**Chlamydomonas reinhardtii NOP1 Nucleolar protein, component of C/D snoRNPs**

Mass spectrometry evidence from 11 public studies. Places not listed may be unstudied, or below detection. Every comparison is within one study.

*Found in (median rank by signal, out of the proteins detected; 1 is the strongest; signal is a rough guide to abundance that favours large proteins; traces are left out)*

- cultured cells	no. 270 of 1900 (10 studies, middle half 200 to 330)

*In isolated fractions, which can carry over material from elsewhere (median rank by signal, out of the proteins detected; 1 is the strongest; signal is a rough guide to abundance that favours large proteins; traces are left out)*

- cultured cells, extracellular vesicles	no. 240 of 1400 (1 study)

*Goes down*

- high light for 24 h vs normal light — Chlamydomonas reinhardtii cells grown photoautotrophically in TP medium (strains CC-124, CC-125 and CC-4375 IFT46::YFP) — 1.8× (n=12)